## Casd1 – N-acetylneuraminate (7)9-O-acetyltransferase in Mus musculus [Q7TN73]

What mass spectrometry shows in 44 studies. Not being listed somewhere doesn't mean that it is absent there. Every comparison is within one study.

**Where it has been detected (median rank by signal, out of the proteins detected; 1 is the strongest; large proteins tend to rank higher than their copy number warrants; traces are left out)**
- colon epithelium (Mus musculus with Citrobacter rodentium) — rank 1300 of 6300 (1 study)
- mammary tumor cells — rank 1400 of 2700 (1 study)
- colon epithelial cells — rank 2100 of 5800 (4 studies, 1300 to 2800)
- intestinal epithelial cells — rank 2400 of 7300 (1 study)
- cytotoxic T cells — rank 2600 of 6800 (2 studies, 2500 to 2800)
- distal colon — rank 2600 of 6000 (1 study)
- forebrain excitatory neurons — rank 2600 of 4700 (1 study)
- proximal colon — rank 3000 of 5900 (1 study)
- pancreatic islets — rank 3800 of 8400 (3 studies, 3300 to 5200)
- retina — rank 3700 of 7500 (2 studies, 2200 to 5100)
- colon (Mus musculus with Citrobacter rodentium) — rank 3000 of 4700 (1 study)
- cancer-associated fibroblasts — rank 3300 of 5500 (1 study)
- sperm — rank 2900 of 4200 (1 study)
- large intestine — rank 3900 of 7300 (1 study)
- right atrium — rank 3400 of 5500 (1 study)
- testis — rank 4000 of 7200 (1 study)
- hippocampus — rank 4300 of 6900 (2 studies, 4000 to 4500)
- forebrain — rank 4500 of 7600 (1 study)
- prefrontal cortex — rank 4100 of 6200 (1 study)
- cerebral cortex — rank 4400 of 7100 (2 studies, 4200 to 4700)
- bone marrow inflammatory monocytes — rank 4300 of 6700 (1 study)
- colon — rank 5200 of 9400 (2 studies, 4000 to 6500)
- dorsal root ganglion — rank 4800 of 7600 (2 studies, 3600 to 6000)
- CD8+ T cells — rank 4900 of 7700 (1 study)
- B16-F10 cells — rank 5000 of 7400 (1 study)
- cortical neurons — rank 5400 of 8600 (1 study)
- primary neurons — rank 5900 of 9200 (1 study)
- thalamus — rank 5800 of 8800 (1 study)
- brain — rank 6200 of 9700 (2 studies, 5900 to 6400)
- lung — rank 6200 of 9400 (2 studies, 6000 to 6300)

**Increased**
- activated vs naive — primary B cells from mouse lymph nodes — 2.5-fold (n=3)
- anti-CD40 + IL-4 (40 h) vs naive — B cells purified from lymph nodes of adult C57BL/6 mice — 2.6-fold (n=3)
- anti-IgM + anti-CD40 + IL-4 (40 h) vs naive — B cells purified from lymph nodes of adult C57BL/6 mice — 2.7-fold (n=3)
- anti-IgM + IL-4 (40 h) vs naive — B cells purified from lymph nodes of adult C57BL/6 mice — 5.7-fold (n=3)
- wild-type C. rodentium-attached cells (6 dpi) vs uninfected — EpCAM+ colonic epithelial cells sorted from distal colon of C57BL/6 mice — 1.4-fold (n=3)
- CRM12 C. rodentium-attached cells (6 dpi) vs uninfected — EpCAM+ colonic epithelial cells sorted from distal colon of C57BL/6 mice — 1.6-fold (n=3)

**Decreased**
- TLR9 ligand added vs none, in wild-type B cells stimulated with anti-IgM and anti-CD40 — splenic CD23+ B cells from mice, purified and stimulated in vitro — 1.7-fold (n=4)
- TLR9 ligand added vs none, in Rock1 knockout B cells stimulated with anti-IgM and anti-CD40 — splenic CD23+ B cells from mice, purified and stimulated in vitro — 1.9-fold (n=4)
- CDAHFD vs regular chow — liver of mice — 1.6-fold (n=6)

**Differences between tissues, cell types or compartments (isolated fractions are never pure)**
- right atrium vs right ventricle — heart tissue of mice — 2.8-fold higher (n=3)